## Human iPSC-derived neurons infected with herpes simplex virus 1 at moderate dose, compared with mock infection after 5 days [1-315 of 945]

Human KOLF2.1J induced pluripotent stem cells were turned into neurons by NGN2 induction over 21 days. The neurons were then exposed for two hours to herpes simplex virus 1 (strain F) at a multiplicity of infection of 1, or to diluent, and harvested five days later. HSV-1 is a neurotropic herpesvirus whose lytic cycle shuts down host gene expression while viral proteins are made in an ordered cascade.

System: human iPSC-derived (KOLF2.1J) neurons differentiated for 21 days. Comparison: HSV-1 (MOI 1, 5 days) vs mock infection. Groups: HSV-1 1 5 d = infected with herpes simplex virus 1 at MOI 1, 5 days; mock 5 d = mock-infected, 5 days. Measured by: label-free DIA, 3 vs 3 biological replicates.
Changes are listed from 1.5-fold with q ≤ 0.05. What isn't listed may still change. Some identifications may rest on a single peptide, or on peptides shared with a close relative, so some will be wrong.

Of 7593 proteins tested, 219 were higher and 726 lower in “HSV-1 1 5 d” than in “mock 5 d”.

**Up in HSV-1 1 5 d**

| gene | protein name | organism | fold change | same direction in |
| --- | --- | --- | --- | --- |
| gI | Envelope glycoprotein I | Human herpesvirus 1 | 43x | 3/3 |
| UL42 | DNA polymerase processivity factor | Human herpesvirus 1 | 40x | 3/3 |
| UL52 | DNA primase | Human herpesvirus 1 | 40x | 3/3 |
| UL16 | Cytoplasmic envelopment protein 2 | Human herpesvirus 1 | 36x | 3/3 |
| NEC1 | Nuclear egress protein 1 | Human herpesvirus 1 | 35x | 3/3 |
| TK | Thymidine kinase | Human herpesvirus 1 | 35x | 3/3 |
| MCP | Major capsid protein | Human herpesvirus 1 | 35x | 3/3 |
| TRX2 | Triplex capsid protein 2 | Human herpesvirus 1 | 34x | 3/3 |
| UL32 | Packaging protein UL32 | Human herpesvirus 1 | 32x | 3/3 |
| TRX1 | Triplex capsid protein 1 | Human herpesvirus 1 | 31x | 3/3 |
| UL47 | Tegument protein UL47 | Human herpesvirus 1 | 31x | 3/3 |
| CVC2 | Capsid vertex component 2 | Human herpesvirus 1 | 30x | 3/3 |
| DUT | Deoxyuridine 5'-triphosphate nucleotidohydrolase | Human herpesvirus 1 | 30x | 3/3 |
| US2 | Protein US2 | Human herpesvirus 1 | 30x | 3/3 |
| UL21 | Tegument protein UL21 | Human herpesvirus 1 | 30x | 3/3 |
| UL9 | Replication origin-binding protein | Human herpesvirus 1 | 27x | 3/3 |
| UL12 | Alkaline nuclease | Human herpesvirus 1 | 26x | 3/3 |
| RIR1 | Ribonucleoside-diphosphate reductase large subunit | Human herpesvirus 1 | 26x | 3/3 |
| CVC1 | Capsid vertex component 1 | Human herpesvirus 1 | 26x | 3/3 |
| ORF28 | DNA polymerase catalytic subunit | Human herpesvirus 1 | 26x | 3/3 |
| ICP4 | Major viral transcription factor ICP4 | Human herpesvirus 1 | 25x | 3/3 |
| RIR2 | Ribonucleoside-diphosphate reductase small subunit | Human herpesvirus 1 | 24x | 3/3 |
| DBP | Major DNA-binding protein | Human herpesvirus 1 | 24x | 3/3 |
| UL46 | Tegument protein UL46 | Human herpesvirus 1 | 24x | 3/3 |
| UL2 | Uracil-DNA glycosylase | Human herpesvirus 1 | 23x | 3/3 |
| gM | Envelope glycoprotein M | Human herpesvirus 1 | 23x | 3/3 |
| UL36 | Large tegument protein deneddylase | Human herpesvirus 1 | 23x | 3/3 |
| UL26 | Capsid scaffolding protein | Human herpesvirus 1 | 23x | 3/3 |
| UL48 | Tegument protein VP16 | Human herpesvirus 1 | 21x | 3/3 |
| ICP22 | Transcriptional regulator ICP22 | Human herpesvirus 1 | 21x | 3/3 |
| US11 | Accessory factor US11 | Human herpesvirus 1 | 21x | 3/3 |
| gC | Envelope glycoprotein C | Human herpesvirus 1 | 20x | 3/3 |
| UL41 | Virion host shutoff protein | Human herpesvirus 1 | 20x | 3/3 |
| UL37 | Inner tegument protein | Human herpesvirus 1 | 20x | 3/3 |
| ICP0 | E3 ubiquitin-protein ligase ICP0 | Human herpesvirus 1 | 19x | 3/3 |
| NEC2 | Nuclear egress protein 2 | Human herpesvirus 1 | 19x | 3/3 |
| US3 | Serine/threonine-protein kinase US3 | Human herpesvirus 1 | 18x | 3/3 |
| gD | Envelope glycoprotein D | Human herpesvirus 1 | 18x | 3/3 |
| UL49 | Tegument protein VP22 | Human herpesvirus 1 | 18x | 3/3 |
| UL51 | Tegument protein UL51 | Human herpesvirus 1 | 18x | 3/3 |
| UL14 | Tegument protein UL14 | Human herpesvirus 1 | 18x | 3/3 |
| gB | Envelope glycoprotein B | Human herpesvirus 1 | 18x | 3/3 |
| UL45 | Envelope protein UL45 | Human herpesvirus 1 | 17x | 3/3 |
| UL54 | mRNA export factor | Human herpesvirus 1 | 17x | 3/3 |
| gE | Envelope glycoprotein E | Human herpesvirus 1 | 17x | 3/3 |
| gH | Envelope glycoprotein H | Human herpesvirus 1 | 13x | 3/3 |
| US10 | Virion protein US10 | Human herpesvirus 1 | 13x | 3/3 |
| gL | Envelope glycoprotein L | Human herpesvirus 1 | 12x | 3/3 |
| UL56 | Protein UL56 | Human herpesvirus 1 | 12x | 3/3 |
| UL7 | Cytoplasmic envelopment protein 1 | Human herpesvirus 1 | 11x | 3/3 |
| US9 | Envelope protein US9 | Human herpesvirus 1 | 9.6x | 3/3 |
| GPRIN2 | G protein-regulated inducer of neurite outgrowth 2 | Homo sapiens | 5.2x | 2/2 |
| NUCKS1 | Nuclear ubiquitous casein and cyclin-dependent kinase substrate 1 | Homo sapiens | 3.6x | 3/3 |
| DNAH5/DNAH8 | Dynein axonemal heavy chain 5 | Homo sapiens | 3.3x | 3/3 |
| ZBTB33 | Transcriptional regulator Kaiso | Homo sapiens | 2.7x | 2/2 |
| HSF1 | Heat shock factor protein 1 | Homo sapiens | 2.6x | 3/3 |
| MEIS2 | Homeobox protein Meis2 | Homo sapiens | 2.5x | 3/3 |
| DDA1 | DET1- and DDB1-associated protein 1 | Homo sapiens | 2.4x | 3/3 |
| FOXK2 | Forkhead box protein K2 | Homo sapiens | 2.3x | 3/3 |
| CD2BP2 | CD2 antigen cytoplasmic tail-binding protein 2 | Homo sapiens | 2.3x | 3/3 |
| SSBP3/SSBP2/SSBP4 | Single-stranded DNA-binding protein 3 | Homo sapiens | 2.2x | 3/3 |
| RNF121/RNF175 | E3 ubiquitin ligase RNF121 | Homo sapiens | 2.2x | 3/3 |
| HGH1 | Protein HGH1 homolog | Homo sapiens | 2.2x | 3/3 |
| RNASEH2B | Ribonuclease H2 subunit B | Homo sapiens | 2.2x | 2/2 |
| USF1 | Upstream stimulatory factor 1 | Homo sapiens | 2.2x | 2/2 |
| DOHH | Deoxyhypusine hydroxylase | Homo sapiens | 2.2x | 3/3 |
| SGTA | Small glutamine-rich tetratricopeptide repeat-containing protein alpha | Homo sapiens | 2.2x | 3/3 |
| OPLAH | 5-oxoprolinase | Homo sapiens | 2.1x | 3/3 |
| PMM1 | Phosphomannomutase 1 | Homo sapiens | 2.1x | 3/3 |
| CLEC3B | Tetranectin | Homo sapiens | 2.1x | 3/3 |
| HUS1 | Checkpoint protein HUS1 | Homo sapiens | 2.1x | 3/3 |
| NOL4L | Nucleolar protein 4-like | Homo sapiens | 2.1x | 3/3 |
| KRTCAP2 | Dolichyl-diphosphooligosaccharide--protein glycosyltransferase subunit KCP2 | Homo sapiens | 2x | 3/3 |
| KBTBD8 | Kelch repeat and BTB domain-containing protein 8 | Homo sapiens | 2x | 3/3 |
| LLGL2 | LLGL scribble cell polarity complex component 2 | Homo sapiens | 2x | 3/3 |
| HAUS6 | HAUS augmin-like complex subunit 6 | Homo sapiens | 2x | 2/2 |
| GEMIN2 | Gem-associated protein 2 | Homo sapiens | 1.9x | 3/3 |
| CERS5 | Ceramide synthase 5 | Homo sapiens | 1.9x | 3/3 |
| MIA3 | Transport and Golgi organization protein 1 homolog | Homo sapiens | 1.9x | 3/3 |
| MYO1E | Unconventional myosin-Ie | Homo sapiens | 1.9x | 3/3 |
| ARFIP2 | Arfaptin-2 | Homo sapiens | 1.9x | 3/3 |
| TPD52 | Tumor protein D52 | Homo sapiens | 1.9x | 3/3 |
| CDS1 | Phosphatidate cytidylyltransferase 1 | Homo sapiens | 1.8x | 3/3 |
| ZSCAN18 | Zinc finger and SCAN domain-containing protein 18 | Homo sapiens | 1.8x | 3/3 |
| INTS5 | Integrator complex subunit 5 | Homo sapiens | 1.8x | 3/3 |
| CLNS1A | Methylosome subunit pICln | Homo sapiens | 1.8x | 3/3 |
| RNF126 | E3 ubiquitin-protein ligase RNF126 | Homo sapiens | 1.8x | 3/3 |
| MIA2/CTAGE1 | Melanoma inhibitory activity protein 2 | Homo sapiens | 1.8x | 3/3 |
| CCDC97 | Coiled-coil domain-containing protein 97 | Homo sapiens | 1.8x | 3/3 |
| UBQLN2 | Ubiquilin-2 | Homo sapiens | 1.8x | 3/3 |
| POLR1F | DNA-directed RNA polymerase I subunit RPA43 | Homo sapiens | 1.7x | 3/3 |
| ANXA1 | Annexin A1 | Homo sapiens | 1.7x | 3/3 |
| INTS8 | Integrator complex subunit 8 | Homo sapiens | 1.7x | 3/3 |
| CCNL1 | Cyclin-L1 | Homo sapiens | 1.7x | 3/3 |
| SMARCE1 | SWI/SNF-related matrix-associated actin-dependent regulator of chromatin subfamily E member 1 | Homo sapiens | 1.7x | 3/3 |
| JADE3 | Protein Jade-3 | Homo sapiens | 1.7x | 3/3 |
| INTS4 | Integrator complex subunit 4 | Homo sapiens | 1.7x | 3/3 |
| PEA15 | Astrocytic phosphoprotein PEA-15 | Homo sapiens | 1.7x | 3/3 |
| ATAD2B | ATPase family AAA domain-containing protein 2B | Homo sapiens | 1.7x | 3/3 |
| PPP4R3B | Serine/threonine-protein phosphatase 4 regulatory subunit 3B | Homo sapiens | 1.7x | 3/3 |
| BAZ1A | Bromodomain adjacent to zinc finger domain protein 1A | Homo sapiens | 1.7x | 3/3 |
| NAB2 | NGFI-A-binding protein 2 | Homo sapiens | 1.7x | 3/3 |
| UBN2 | Ubinuclein-2 | Homo sapiens | 1.7x | 3/3 |
| EXOSC3 | Exosome complex component RRP40 | Homo sapiens | 1.7x | 3/3 |
| BCAS2 | Pre-mRNA-splicing factor SPF27 | Homo sapiens | 1.7x | 3/3 |
| UBL7 | Ubiquitin-like protein 7 | Homo sapiens | 1.7x | 3/3 |
| SGTB | Small glutamine-rich tetratricopeptide repeat-containing protein beta | Homo sapiens | 1.7x | 3/3 |
| PPP4R3A | Serine/threonine-protein phosphatase 4 regulatory subunit 3A | Homo sapiens | 1.7x | 3/3 |
| TTC33 | Tetratricopeptide repeat protein 33 | Homo sapiens | 1.7x | 3/3 |
| TRA2A | Transformer-2 protein homolog alpha | Homo sapiens | 1.7x | 3/3 |
| SENP3 | Sentrin-specific protease 3 | Homo sapiens | 1.7x | 3/3 |
| TOE1 | Target of EGR1 protein 1 | Homo sapiens | 1.7x | 3/3 |
| STX10 | Syntaxin-10 | Homo sapiens | 1.7x | 2/2 |
| TRA2B | Transformer-2 protein homolog beta | Homo sapiens | 1.7x | 3/3 |
| FRK | Tyrosine-protein kinase FRK | Homo sapiens | 1.7x | 3/3 |
| MTA1 | Metastasis-associated protein MTA1 | Homo sapiens | 1.7x | 3/3 |
| COQ10A | Coenzyme Q-binding protein COQ10 homolog A, mitochondrial | Homo sapiens | 1.7x | 3/3 |
| MCM2 | DNA replication licensing factor MCM2 | Homo sapiens | 1.7x | 3/3 |
| WDHD1 | WD repeat and HMG-box DNA-binding protein 1 | Homo sapiens | 1.7x | 3/3 |
| TMUB1 | Transmembrane and ubiquitin-like domain-containing protein 1 | Homo sapiens | 1.7x | 2/2 |
| GCSH | Glycine cleavage system H protein, mitochondrial | Homo sapiens | 1.7x | 3/3 |
| THTPA | Thiamine-triphosphatase | Homo sapiens | 1.7x | 3/3 |
| SETD1A | Histone-lysine N-methyltransferase SETD1A | Homo sapiens | 1.7x | 3/3 |
| BSDC1 | BSD domain-containing protein 1 | Homo sapiens | 1.7x | 3/3 |
| AKAP8 | A-kinase anchor protein 8 | Homo sapiens | 1.7x | 3/3 |
| MED23 | Mediator of RNA polymerase II transcription subunit 23 | Homo sapiens | 1.7x | 3/3 |
| NBN | Nibrin | Homo sapiens | 1.7x | 3/3 |
| DCUN1D3 | DCN1-like protein 3 | Homo sapiens | 1.7x | 3/3 |
| DAD1 | Dolichyl-diphosphooligosaccharide--protein glycosyltransferase subunit DAD1 | Homo sapiens | 1.6x | 3/3 |

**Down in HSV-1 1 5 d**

| gene | name | fold change | same direction in |
| --- | --- | --- | --- |
| PQBP1 | Polyglutamine-binding protein 1 | 9.7x | 2/2 |
| SARNP | SAP domain-containing ribonucleoprotein | 9.1x | 3/3 |
| MAP6 | Microtubule-associated protein 6 | 8.8x | 3/3 |
| FAU | Ubiquitin-like FUBI-ribosomal protein eS30 fusion protein | 8.5x | 3/3 |
| MAPT | Microtubule-associated protein tau | 7.6x | 3/3 |
| CDV3 | Protein CDV3 homolog | 7.4x | 3/3 |
| WIPF2 | WAS/WASL-interacting protein family member 2 | 7x | 2/2 |
| YBX1/YBX3/YBX2 | Y-box-binding protein 1 | 6.9x | 3/3 |
| MLLT11 | Protein AF1q | 6.8x | 2/2 |
| CCDC124 | Coiled-coil domain-containing protein 124 | 6.6x | 3/3 |
| JPT1 | Jupiter microtubule associated homolog 1 | 6.2x | 3/3 |
| TAB2 | TGF-beta-activated kinase 1 and MAP3K7-binding protein 2 | 6x | 2/2 |
| SVBP | Small vasohibin-binding protein | 6x | 3/3 |
| TSPYL4 | Testis-specific Y-encoded-like protein 4 | 5.8x | 3/3 |
| RPS29 | Small ribosomal subunit protein uS14 | 5.7x | 3/3 |
| ZFYVE19 | Abscission/NoCut checkpoint regulator | 5.7x | 3/3 |
| WBP4 | WW domain-binding protein 4 | 5.3x | 3/3 |
| MAP7D3 | MAP7 domain-containing protein 3 | 5.2x | 2/2 |
| SLC7A3 | Cationic amino acid transporter 3 | 5.1x | 3/3 |
| CCDC50 | Coiled-coil domain-containing protein 50 | 5x | 3/3 |
| CADM4 | Cell adhesion molecule 4 | 4.9x | 3/3 |
| TMSB10 | Thymosin beta-10 | 4.9x | 3/3 |
| SERBP1 | SERPINE1 mRNA-binding protein 1 | 4.8x | 3/3 |
| CRACD | Capping protein-inhibiting regulator of actin dynamics | 4.8x | 3/3 |
| CDH2 | Cadherin-2 | 4.8x | 3/3 |
| SLC16A3 | Monocarboxylate transporter 4 | 4.7x | 3/3 |
| LGMN | Legumain | 4.6x | 2/2 |
| BTBD8 | BTB/POZ domain-containing protein 8 | 4.6x | 2/2 |
| PYM1 | Partner of Y14 and mago | 4.5x | 3/3 |
| SYT4 | Synaptotagmin-4 | 4.5x | 3/3 |
| CTTN | Src substrate cortactin | 4.5x | 3/3 |
| ZDHHC5 | Palmitoyltransferase ZDHHC5 | 4.3x | 3/3 |
| EPAS1 | Endothelial PAS domain-containing protein 1 | 4.3x | 3/3 |
| MAP2 | Microtubule-associated protein 2 | 4.2x | 3/3 |
| CHTOP | Chromatin target of PRMT1 protein | 4.2x | 3/3 |
| MAP4 | Microtubule-associated protein 4 | 4.2x | 3/3 |
| GPRIN1 | G protein-regulated inducer of neurite outgrowth 1 | 4.1x | 3/3 |
| PRR36 | Proline-rich protein 36 | 4x | 3/3 |
| DNAJC9 | DnaJ homolog subfamily C member 9 | 4x | 2/2 |
| NHERF2 | Na(+)/H(+) exchange regulatory cofactor NHE-RF2 | 4x | 3/3 |
| ASTN1 | Astrotactin-1 | 3.9x | 3/3 |
| MAGED1 | Melanoma-associated antigen D1 | 3.9x | 3/3 |
| SLBP | Histone RNA hairpin-binding protein | 3.8x | 2/2 |
| SNW1 | SNW domain-containing protein 1 | 3.8x | 3/3 |
| NRCAM | Neuronal cell adhesion molecule | 3.8x | 3/3 |
| PRR3 | Proline-rich protein 3 | 3.8x | 3/3 |
| LRRTM1 | Leucine-rich repeat transmembrane neuronal protein 1 | 3.8x | 3/3 |
| RBFOX1 | RNA binding protein fox-1 homolog 1 | 3.8x | 2/2 |
| TFAM | Transcription factor A, mitochondrial | 3.8x | 3/3 |
| MAPRE1 | Microtubule-associated protein RP/EB family member 1 | 3.7x | 3/3 |
| GRPEL2 | GrpE protein homolog 2, mitochondrial | 3.6x | 3/3 |
| CELF6 | CUGBP Elav-like family member 6 | 3.6x | 2/2 |
| RPS28 | Small ribosomal subunit protein eS28 | 3.6x | 3/3 |
| TNKS1BP1 | 182 kDa tankyrase-1-binding protein | 3.6x | 3/3 |
| CNTNAP2 | Contactin-associated protein-like 2 | 3.5x | 3/3 |
| NEO1 | Neogenin | 3.4x | 3/3 |
| STMN2 | Stathmin-2 | 3.4x | 3/3 |
| SNCG | Gamma-synuclein | 3.4x | 3/3 |
| ZNF207 | BUB3-interacting and GLEBS motif-containing protein ZNF207 | 3.4x | 3/3 |
| BTF3 | Transcription factor BTF3 | 3.3x | 3/3 |
| NSG2 | Neuronal vesicle trafficking-associated protein 2 | 3.3x | 2/2 |
| CCDC43 | Coiled-coil domain-containing protein 43 | 3.3x | 3/3 |
| NECTIN1 | Nectin-1 | 3.3x | 3/3 |
| TMEM132E | Transmembrane protein 132E | 3.3x | 3/3 |
| LRRC4B | Leucine-rich repeat-containing protein 4B | 3.2x | 3/3 |
| ADAM11 | Disintegrin and metalloproteinase domain-containing protein 11 | 3.2x | 3/3 |
| RIMS4 | Regulating synaptic membrane exocytosis protein 4 | 3.2x | 3/3 |
| TAX1BP1 | Tax1-binding protein 1 | 3.2x | 2/2 |
| SLC1A5 | Neutral amino acid transporter B(0) | 3.2x | 3/3 |
| BCAM | Basal cell adhesion molecule | 3.2x | 3/3 |
| SEZ6L2 | Seizure 6-like protein 2 | 3.2x | 3/3 |
| SNPH | Syntaphilin | 3.1x | 3/3 |
| DMTN | Dematin | 3.1x | 3/3 |
| FAM117B | Protein FAM117B | 3.1x | 3/3 |
| JPT2 | Jupiter microtubule associated homolog 2 | 3x | 3/3 |
| WASHC2A/WASHC2C | WASH complex subunit 2A | 3x | 3/3 |
| DBI | Acyl-CoA-binding protein | 3x | 3/3 |
| SH3KBP1 | SH3 domain-containing kinase-binding protein 1 | 3x | 3/3 |
| PRRC2B | Protein PRRC2B | 3x | 3/3 |
| CEP170 | Centrosomal protein of 170 kDa | 3x | 3/3 |
| SLC38A2 | Sodium-coupled neutral amino acid symporter 2 | 2.9x | 3/3 |
| PLPPR3 | Phospholipid phosphatase-related protein type 3 | 2.9x | 3/3 |
| KIF1A | Kinesin-like protein KIF1A | 2.9x | 3/3 |
| CTSL | Procathepsin L | 2.9x | 2/2 |
| NAF1 | H/ACA ribonucleoprotein complex non-core subunit NAF1 | 2.9x | 2/2 |
| YTHDF2 | YTH domain-containing family protein 2 | 2.8x | 3/3 |
| SOX11 | Transcription factor SOX-11 | 2.8x | 2/2 |
| EIF4B | Eukaryotic translation initiation factor 4B | 2.8x | 3/3 |
| NES | Nestin | 2.8x | 3/3 |
| LASP1 | LIM and SH3 domain protein 1 | 2.8x | 3/3 |
| FABP3 | Fatty acid-binding protein, heart | 2.8x | 3/3 |
| LRRFIP1 | Leucine-rich repeat flightless-interacting protein 1 | 2.8x | 3/3 |
| CLIP1 | CAP-Gly domain-containing linker protein 1 | 2.8x | 3/3 |
| CLSTN3 | Calsyntenin-3 | 2.7x | 3/3 |
| SNCA | Alpha-synuclein | 2.7x | 3/3 |
| CEP170B | Centrosomal protein of 170 kDa protein B | 2.7x | 3/3 |
| CREG1 | Protein CREG1 | 2.7x | 3/3 |
| TACC2 | Transforming acidic coiled-coil-containing protein 2 | 2.7x | 3/3 |
| SCN1A | Sodium channel protein type 1 subunit alpha | 2.7x | 3/3 |
| GGA1 | ADP-ribosylation factor-binding protein GGA1 | 2.7x | 3/3 |
| SEMA4D | Semaphorin-4D | 2.7x | 3/3 |
| MAP1B | Microtubule-associated protein 1B | 2.7x | 3/3 |
| DTX3 | Probable E3 ubiquitin-protein ligase DTX3 | 2.7x | 3/3 |
| UPF3B | Regulator of nonsense transcripts 3B | 2.7x | 3/3 |
| SLC1A4 | Neutral amino acid transporter A | 2.7x | 3/3 |
| ACHE | Acetylcholinesterase | 2.7x | 2/2 |
| FGFBP3 | Fibroblast growth factor-binding protein 3 | 2.7x | 3/3 |
| CRIM1 | Cysteine-rich motor neuron 1 protein | 2.6x | 3/3 |
| SH3BGRL | Adapter SH3BGRL | 2.6x | 3/3 |
| SLAIN2 | SLAIN motif-containing protein 2 | 2.6x | 3/3 |
| GLRA2 | Glycine receptor subunit alpha-2 | 2.6x | 2/2 |
| WASF3 | Actin-binding protein WASF3 | 2.6x | 3/3 |
| SAMD14 | Sterile alpha motif domain-containing protein 14 | 2.6x | 3/3 |
| NLGN1 | Neuroligin-1 | 2.6x | 3/3 |
| TRIR | Telomerase RNA component interacting RNase | 2.6x | 3/3 |
| APLP1 | Amyloid beta precursor like protein 1 | 2.6x | 3/3 |
| PCDH9 | Protocadherin-9 | 2.6x | 2/2 |
| ASTN2 | Astrotactin-2 | 2.6x | 2/2 |
| AMER2 | APC membrane recruitment protein 2 | 2.6x | 3/3 |
| VLDLR | Very low-density lipoprotein receptor | 2.6x | 3/3 |
| PRRC2C | Protein PRRC2C | 2.6x | 3/3 |
| ZNF706 | Zinc finger protein 706 | 2.6x | 3/3 |
| NEDD8 | Ubiquitin-like protein NEDD8 | 2.6x | 3/3 |
| GPRIN3 | G protein-regulated inducer of neurite outgrowth 3 | 2.6x | 3/3 |
| KIAA1549L | UPF0606 protein KIAA1549L | 2.6x | 3/3 |
| SPOCK2 | Testican-2 | 2.6x | 3/3 |
| FAM241B | Protein FAM241B | 2.6x | 2/2 |
| PSAP | Prosaposin | 2.6x | 3/3 |
| TMEM59L | Transmembrane protein 59-like | 2.5x | 3/3 |
| UNC5B | Netrin receptor UNC5B | 2.5x | 3/3 |

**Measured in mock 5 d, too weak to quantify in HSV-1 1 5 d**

| gene name | protein | replicates detected |
| --- | --- | --- |
| CDH4 | Cadherin-4 | 3/3 |
| MRPL34 | Large ribosomal subunit protein bL34m | 3/3 |
| PPP1R1A | Protein phosphatase 1 regulatory subunit 1A | 3/3 |
| TMSB15B/TMSB15A | Thymosin beta-15B | 3/3 |
| PTMA | Prothymosin alpha | 3/3 |
| PCP4 | Calmodulin regulator protein PCP4 | 3/3 |
| CCDC174 | Coiled-coil domain-containing protein 174 | 3/3 |
| MORN4 | MORN repeat-containing protein 4 | 3/3 |
| LRFN5 | Leucine-rich repeat and fibronectin type-III domain-containing protein 5 | 3/3 |
| ISG20L2 | Interferon-stimulated 20 kDa exonuclease-like 2 | 3/3 |
| SORCS3 | VPS10 domain-containing receptor SorCS3 | 3/3 |
| SPAG7 | Sperm-associated antigen 7 | 3/3 |
| NOL7 | U3 small nucleolar RNA-associated protein NOL7 | 3/3 |
| KCNA6 | Potassium voltage-gated channel subfamily A member 6 | 3/3 |
| FAM151B | Protein FAM151B | 3/3 |
| SDC1 | Syndecan-1 | 3/3 |
| MRPS18C | Small ribosomal subunit protein bS18m | 3/3 |
| RSL24D1 | Probable ribosome biogenesis protein RLP24 | 3/3 |
| HYI | Putative hydroxypyruvate isomerase | 3/3 |
| BTD | Biotinidase | 3/3 |
| RTN4RL1 | Reticulon-4 receptor-like 1 | 3/3 |
| RAMAC | RNA guanine-N7 methyltransferase activating subunit | 3/3 |
| SH3RF1 | E3 ubiquitin-protein ligase SH3RF1 | 3/3 |
| CNGA3 | Cyclic nucleotide-gated channel alpha-3 | 3/3 |
| ZNRF1 | E3 ubiquitin-protein ligase ZNRF1 | 3/3 |
| CDH10 | Cadherin-10 | 3/3 |
| POU4F1 | POU domain, class 4, transcription factor 1 | 3/3 |
| NXPH2/NXPH1 | Neurexophilin-2 | 3/3 |
| CWC15 | Spliceosome-associated protein CWC15 homolog | 3/3 |
| SLITRK1 | SLIT and NTRK-like protein 1 | 3/3 |
| MTSS1 | Protein MTSS 1 | 3/3 |
| KLHDC8A | Kelch domain-containing protein 8A | 3/3 |
| FEM1B | Protein fem-1 homolog B | 3/3 |
| CRIPT | Cysteine-rich PDZ-binding protein | 3/3 |
| EPS15 | Epidermal growth factor receptor substrate 15 | 3/3 |
| PDZD4 | PDZ domain-containing protein 4 | 3/3 |
| NEDD4 | E3 ubiquitin-protein ligase NEDD4 | 3/3 |
| SYF2 | Pre-mRNA-splicing factor SYF2 | 3/3 |
| PPP1R17 | Protein phosphatase 1 regulatory subunit 17 | 3/3 |
| NYAP2 | Neuronal tyrosine-phosphorylated phosphoinositide-3-kinase adapter 2 | 3/3 |
| CCDC90B | Coiled-coil domain-containing protein 90B, mitochondrial | 3/3 |
| MRNIP | MRN complex-interacting protein | 3/3 |
| PPP2R2B | Serine/threonine-protein phosphatase 2A 55 kDa regulatory subunit B beta isoform | 3/3 |
| PNMA8C | Paraneoplastic antigen-like protein 8C | 3/3 |
| SLC7A11 | Cystine/glutamate transporter | 3/3 |
| NELL2 | Protein kinase C-binding protein NELL2 | 3/3 |
| TCN2 | Transcobalamin-2 | 3/3 |
| PLIN3 | Perilipin-3 | 3/3 |
| NGRN | Neugrin | 3/3 |
| LRRTM3 | Leucine-rich repeat transmembrane neuronal protein 3 | 3/3 |
| RC3H2 | Roquin-2 | 3/3 |
| CDH11 | Cadherin-11 | 3/3 |
| SPRYD3 | SPRY domain-containing protein 3 | 3/3 |
| AKAP6 | A-kinase anchor protein 6 | 3/3 |
| DLG2 | Disks large homolog 2 | 3/3 |
| GSE1 | Genetic suppressor element 1 | 3/3 |

Viral replication proteins (UL42, the UL52 primase, the DNA polymerase, thymidine kinase), capsid components and the tegument transactivator VP16 lead the increases. Among host proteins, the largest falls are in small RNA-binding and nuclear proteins such as PQBP1, SARNP and YBX1, in ribosomal proteins FAU and RPS29, and in neuronal microtubule proteins such as tau and MAP6. These losses are consistent with viral host shutoff and damage to neurons.